Bos taurus LYN (Tyrosine-protein kinase)

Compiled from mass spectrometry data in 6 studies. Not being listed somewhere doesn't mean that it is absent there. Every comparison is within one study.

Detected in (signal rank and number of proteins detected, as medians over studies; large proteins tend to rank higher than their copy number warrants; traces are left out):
- milk somatic cells | no. 280 of 1500 (1 study)
- peripheral blood lymphocytes | no. 950 of 1900 (1 study)
- submandibular gland | no. 1400 of 3100 (1 study)
- arcuate nucleus | no. 2500 of 4300 (1 study)

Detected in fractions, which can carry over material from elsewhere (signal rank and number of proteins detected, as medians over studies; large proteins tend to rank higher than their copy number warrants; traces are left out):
- blood serum, filter-retained particles | no. 240 of 1100 (1 study)
- seminal plasma, extracellular vesicles | no. 360 of 1800 (1 study)